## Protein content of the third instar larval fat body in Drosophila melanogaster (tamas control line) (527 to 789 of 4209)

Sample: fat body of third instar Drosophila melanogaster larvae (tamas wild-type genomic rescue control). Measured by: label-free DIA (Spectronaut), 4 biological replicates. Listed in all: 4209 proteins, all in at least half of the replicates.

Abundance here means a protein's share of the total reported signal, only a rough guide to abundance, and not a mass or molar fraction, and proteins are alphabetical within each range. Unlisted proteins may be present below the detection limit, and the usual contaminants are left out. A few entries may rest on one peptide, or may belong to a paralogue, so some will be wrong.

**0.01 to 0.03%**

| gene name | name |
| --- | --- |
| 128up | Guanylate binding protein 128up |
| 152078_at | glutaryl-CoA dehydrogenase (ETF) |
| 26-29-p | 26-29kD-proteinase |
| Acbp1 | Acyl-CoA binding protein 1, isoform A |
| Acer | Angiotensin-converting enzyme-related protein |
| Acox1 | Acyl-coenzyme A oxidase 1 |
| Agpat2 | 1-acyl-sn-glycerol-3-phosphate acyltransferase |
| AIMP1 | AaRS-interacting multifunctional protein 1 |
| ais | Probable ATP-dependent RNA helicase DDX52 |
| Akap200 | A-kinase anchor protein 200 |
| AlaRS | Alanine--tRNA ligase, cytoplasmic |
| alpha-Est2 | Alpha-Esterase-2, isoform A |
| ALT | alanine transaminase |
| anon-37B-2 | Calcium load-activated calcium channel |
| anon-EST:Posey113 | LD13611p |
| anon-EST:Posey214 | Complex I-9kD |
| anon-WO0172774.89 | Uncharacterized protein, isoform A |
| anon-WO02059370.13 | Carboxypeptidase |
| AP-2alpha | AP-2 complex subunit alpha |
| ApepP | Xaa-Pro aminopeptidase ApepP |
| Apoltp | Apolipoprotein lipid transfer particle |
| Arc42 | Short-chain specific acyl-CoA dehydrogenase, mitochondrial |
| Argk1 | Arginine kinase 1 |
| AsnRS | Asparagine--tRNA ligase |
| Atox1 | Antioxidant 1 copper chaperone, isoform B |
| ATP6AP2 | ATPase H(+)-transporting accessory protein 2 |
| Atpalpha | Sodium/potassium-transporting ATPase subunit alpha |
| ATPsynE | ATP synthase subunit e, mitochondrial |
| B52 | Serine-arginine protein 55 |
| bchs | Blue cheese |
| bel | ATP-dependent RNA helicase bel |
| ben | Ubiquitin-conjugating enzyme E2 N |
| BG:DS01759.2 | Uncharacterized protein, isoform A |
| bgm | Very long-chain-fatty-acid--CoA ligase bubblegum |
| bor | ATPase family AAA domain-containing protein 3A homolog |
| bsf | Bicoid stability factor |
| Bsg | Basigin, isoform J |
| CaMKI | Calcium/calmodulin-dependent protein kinase I, isoform I |
| CCT3 | T-complex protein 1 subunit gamma |
| CCT4 | T-complex protein 1 subunit delta |
| CCT6 | Chaperonin containing TCP1 subunit 6 |
| CCT7 | T-complex protein 1 subunit eta |
| CCT8 | CCT-theta |
| CD98hc | CD98 heavy chain, isoform D |
| cdi | Center divider, isoform B |
| CG11688 | Aminopeptidase |
| CG12562 | Aldose 1-epimerase |
| CG13364 | Translation machinery-associated protein 7 homolog |
| CG1354 | Obg-like ATPase 1 |
| CG13621 | BolA-like protein DDB_G0274169 |
| CG7090 | FI06485p |
| CG7738 | GEO08372p1 |
| CG7860 | Probable isoaspartyl peptidase/L-asparaginase CG7860 |
| CG8728-RA | Alpha-MPP |
| Chchd2 | Coiled-coil-helix-coiled-coil-helix domain containing 2, isoform A |
| chic | Profilin |
| CHOp24 | CHOp24, isoform A |
| COX7B | RH19679p |
| Cpr49Ac | Cuticular protein 49Ac, isoform F |
| CREG | Cellular repressor of E1A-stimulated genes, isoform A |
| CtBP | C-terminal binding protein, isoform G |
| CtsB | Cathepsin B1, isoform A |
| CtsL1 | Cathepsin L1 |
| Cyp12a4 | Probable cytochrome P450 12a4, mitochondrial |
| Cyp28a5 | Probable cytochrome P450 28a5 |
| Dbct | Dihydrolipoamide acetyltransferase component of pyruvate dehydrogenase complex |
| Df31 | Anon1A4 |
| Dhc64C | Dynein heavy chain, cytoplasmic |
| didum | Dilute class unconventional myosin, isoform C |
| dj-1beta | Protein dj-1beta |
| Dmel\CG1105 | LD44267p |
| Dmel\CG11113 | Uncharacterized protein |
| Dmel\CG11444 | GM14292p |
| Dmel\CG11857 | Protein RER1 |
| Dmel\CG11882 | FI15955p1 |
| Dmel\CG12321 | Proteasome assembly chaperone 2 |
| Dmel\CG13323 | IP04046p |
| Dmel\CG1371 | Nodal modulator 3 |
| Dmel\CG13795 | FI17140p1 |
| Dmel\CG1532 | Glyoxalase domain-containing protein 4 |
| Dmel\CG17597 | propanoyl-CoA C-acyltransferase |
| Dmel\CG18563 | LP21446p |
| Dmel\CG4752 | FI03324p |
| Dmel\CG5044 | 3-hydroxyisobutyryl-CoA hydrolase, mitochondrial |
| Dmel\CG5254 | EG:BACR19J1.2 protein |
| Dmel\CG5377 | FI07666p |
| Dmel\CG5946 | NADH-cytochrome b5 reductase |
| Dmel\CG6726 | N-acyl-aliphatic-L-amino acid amidohydrolase |
| Dmel\CG6762 | Sulfiredoxin |
| Dmel\CG6847 | FI22312p1 |
| Dmel\CG7320 | MIP25823p1 |
| Dmel\CG7997 | Alpha-galactosidase |
| Dmel\CG8132 | omega-amidase |
| Dmel\CG8778 | SD19268p |
| Dmel\CG9391 | Inositol-1-monophosphatase |
| Dmel\CG9485 | 4-alpha-glucanotransferase |
| Dmel\CG9512 | GH11762p |
| eca | Transmembrane emp24 domain-containing protein eca |
| Ech1 |  |
| EG:34F3.5 | EG:34F3.5 protein |
| EG:BACR7A4.14 | EG:BACR7A4.14 protein |
| eIF2beta | Eukaryotic translation initiation factor 2 subunit 2 |
| eIF2gamma | Eukaryotic translation initiation factor 2 subunit 3 |
| eIF3c | Eukaryotic translation initiation factor 3 subunit C |
| eIF3g1 | Eukaryotic translation initiation factor 3 subunit G-1 |
| eIF3i | Eukaryotic translation initiation factor 3 subunit I |
| eIF3l | Eukaryotic translation initiation factor 3 subunit L |
| eIF4B | Eukaryotic initiation factor 4B |
| eIF4E1 | Eukaryotic translation initiation factor 4E1 |
| eIF5B | Eukaryotic translation initiation factor 5B |
| EloB | Elongin B |
| EMC7 | ER membrane protein complex subunit 7 |
| Fas2 | Fasciclin-2 |
| Fdx2 | Adrenodoxin-like protein 2, mitochondrial |
| Fkbp14 | Peptidylprolyl isomerase |
| Fkbp59 | FK506-binding protein 59 |
| Galk | GH11113p |
| gammaCOP | Coatomer subunit gamma |
| Gip | Putative hydroxypyruvate isomerase |
| GlnRS | Probable glutamine--tRNA ligase |
| Glo1 | Glyoxalase I |
| Glys | Glycogen [starch] synthase |
| Gpo1 | Glycerol-3-phosphate dehydrogenase |
| grsm | Granny smith, isoform F |
| Grx3 | LD40224p |
| Grx5 | Glutaredoxin-related protein 5, mitochondrial |
| GS | Glutamate synthase (NADH) |
| Gs1l | Probable pseudouridine-5'-phosphatase |
| GstO2 | Glutathione S transferase O2, isoform B |
| GstO3 | Glutathione S transferase O3 |
| GstT4 | GH16740p |
| HDAC6 | Histone deacetylase 6, isoform E |
| Hel25E | ATP-dependent RNA helicase WM6 |
| Hf | GH03980p |
| HIP/HIP-R | Hsc70-interacting protein 1 |
| Hml | Hemolectin, isoform B |
| hoip | NHP2-like protein 1 homolog |
| Inos | Inositol-3-phosphate synthase |
| janA | Sex-regulated protein janus-A |
| Jheh2 | Epoxide hydrolase |
| Jwa | PRA1 family protein |
| Kap-alpha3 | Importin subunit alpha |
| l(1)G0320 | Signal sequence receptor subunit alpha |
| l(2)k09913 | Lethal (2) k09913, isoform F |
| l(3)80Fj | Lethal (3) 80Fj, isoform A |
| La | La protein homolog |
| LanA | Laminin subunit alpha |
| LeuRS | Leucyl-tRNA synthetase |
| Manf | Mesencephalic astrocyte-derived neurotrophic factor homolog |
| mesh | Protein mesh |
| Mitofilin | MICOS complex subunit Mic60 |
| Mo25 | Protein Mo25 |
| mod | DNA-binding protein modulo |
| Moe | Moesin/ezrin/radixin homolog 1 |
| Mpi | Mannose-6-phosphate isomerase |
| MSBP | LD12946p |
| msk | D-Importin 7/RanBP7 |
| Mtch | LD43650p |
| mts | Serine/threonine-protein phosphatase PP2A |
| Naa15-16 | N(Alpha)-acetyltransferase 15/16, isoform A |
| Nap1 | LD21576p |
| ND-13A | NADH dehydrogenase [ubiquinone] iron-sulfur protein 6, mitochondrial |
| ND-18 | NADH dehydrogenase [ubiquinone] iron-sulfur protein 4, mitochondrial |
| ND-19 | NADH dehydrogenase [ubiquinone] 1 alpha subcomplex subunit 8 |
| ND-30 | NADH dehydrogenase [ubiquinone] iron-sulfur protein 3, mitochondrial |
| ND-39 | NADH dehydrogenase (Ubiquinone) 39 kDa subunit, isoform A |
| ND-42 | NADH dehydrogenase [ubiquinone] 1 alpha subcomplex subunit 10, mitochondrial |
| ND-49 | Complex I-49kD |
| Nipsnap | Protein NipSnap |
| Nlp | Nucleoplasmin-like protein |
| Npc2g | Niemann-Pick type C-2g, isoform A |
| nudC | Nuclear migration protein nudC |
| Oadh | Probable 2-oxoadipate dehydrogenase complex component E1 homolog |
| Ogdh | Oxoglutarate dehydrogenase (succinyl-transferring) |
| ort | Histamine-gated chloride channel alpha1 subunit |
| Ost48 | Dolichyl-diphosphooligosaccharide--protein glycosyltransferase 48 kDa subunit |
| Ostgamma | GH11935p |
| P32 | CG6459 protein |
| P5cr-2 | Pyrroline-5-carboxylate reductase |
| Pdxk | Pyridoxal kinase |
| Pgls | Probable 6-phosphogluconolactonase |
| Pmi | Transmembrane protein 11 homolog, mitochondrial |
| Pmm2 | Phosphomannomutase |
| Ppat-Dpck | Bifunctional phosphopantetheine adenylyltransferase - Dephospho-CoA kinase |
| PpD3 | Protein-serine/threonine phosphatase |
| PPO2 | Phenoloxidase 2 |
| pr | 6-pyruvoyl tetrahydrobiopterin synthase |
| Prosalpha1 | Proteasome subunit alpha type-6 |
| Prosbeta4 | Proteasome subunit beta |
| Prosbeta5 | Proteasome subunit beta |
| Prosbeta6 | Proteasome subunit beta type-1 |
| Psat | Phosphoserine aminotransferase |
| Pu | GTP cyclohydrolase 1 |
| r | Multifunctional protein r |
| Rab1 | FI01544p |
| Rab2 | Ras-related protein Rab-2 |
| Rab4 | Small monomeric GTPase |
| Rab5 | Ras-related protein Rab5 |
| Rad23 | UV excision repair protein RAD23 |
| Rap1 | Ras-related protein Rap1 |
| Rbp1 | RNA-binding protein 1 |
| Rho1 | Ras-like GTP-binding protein Rho1 |
| RhoGAP68F | Rho GTPase-activating protein 68F |
| RhoGDI | Rho GDP-dissociation inhibitor 3 |
| Rm62 | ATP-dependent RNA helicase p62 |
| rngo | AT13091p |
| Roe1 | GrpE protein homolog, mitochondrial |
| RpL17 | Large ribosomal subunit protein uL22 |
| RpL37-1 | Large ribosomal subunit protein eL37A |
| Rpn13 | Proteasomal ubiquitin receptor ADRM1 homolog |
| Rpn3 | Probable 26S proteasome non-ATPase regulatory subunit 3 |
| Rpn5 | GH11341p |
| Rpn6 | 26S proteasome non-ATPase regulatory subunit 11 |
| RpS20 | Small ribosomal subunit protein uS10 |
| Rpt4 | Regulatory particle triple-A ATPase 4 |
| Rpt5 | 26S proteasome regulatory complex subunit p50 |
| Rpt6 | 26S proteasome regulatory subunit 8 |
| ScsbetaA | Succinate--CoA ligase |
| Sdc | Syndecan |
| SdhA | Succinate dehydrogenase [ubiquinone] flavoprotein subunit, mitochondrial |
| SEC61G1/Sec61gamma | Protein transport protein Sec61 gamma-1 subunit |
| SerRS | Seryl-tRNA synthetase |
| shot | Short stop, isoform H |
| shv | DnaJ homolog shv |
| Snoo | Sno oncogene, isoform B |
| spidey | RH59310p |
| Sps1 | Inactive selenide, water dikinase-like protein |
| sqd | RNA-binding protein squid |
| Sqor | Sulfide:quinone oxidoreductase, mitochondrial |
| sro | Short-chain dehydrogenase/reductase |
| Sry-beta | Serendipity locus protein beta |
| Stip1 | Stress-induced-phosphoprotein 1 |
| sut1 | LD44652p |
| Syp | Syncrip, isoform N |
| Syt1 | Synaptotagmin 1 |
| T3dh | Probable hydroxyacid-oxoacid transhydrogenase, mitochondrial |
| Tep2 | CD109 antigen |
| Tig | Tiggrin |
| tok | Protein tolkin |
| TotA | Protein Turandot A |
| TRAM | Translocating chain-associated membrane protein |
| Tret1 | Trehalose transporter 1 |
| twr | Signal peptidase complex catalytic subunit SEC11 |
| TyrRS | Tyrosine--tRNA ligase |
| Uba1 | Ubiquitin-activating enzyme E1 |
| Uba2 | SUMO-activating enzyme subunit |
| Uba5 | Ubiquitin-like modifier-activating enzyme 5 |
| Uch | Ubiquitin carboxyl-terminal hydrolase |
| Ugt49B1 | UDP-glucuronosyltransferase |
| und | Methionine aminopeptidase 2 |
| UQCR-6.4 | GEO11443p1 |
| Usp14 | Ubiquitin carboxyl-terminal hydrolase |
| ValRS | Valine--tRNA ligase |
| Vap33 | VAMP-associated protein 33kDa, isoform A |
| Vha100-2 | V-type proton ATPase subunit a |
| Vha14-1 | V-type proton ATPase subunit F 1 |
| Vha44 | V-type proton ATPase subunit C |
| vkg | Viking, isoform A |
| Vps4 | Vesicle-fusing ATPase |
| Vps45 | Vacuolar protein sorting-associated protein 45 |
| Vps60 | Charged multivesicular body protein 5 |
| Yip1d1 | Protein YIPF |
| zormin | Zormin, isoform J |